# Patched 1 (MGAL_10B005736) in Mytilus galloprovincialis

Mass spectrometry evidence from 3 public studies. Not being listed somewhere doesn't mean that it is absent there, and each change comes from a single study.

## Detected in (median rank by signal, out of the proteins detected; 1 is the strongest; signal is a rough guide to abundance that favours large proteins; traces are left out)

- oocytes — rank 300 of 2700 (1 study)
- gill — rank 710 of 3600 (1 study)
- hemocytes — rank 690 of 1100 (1 study)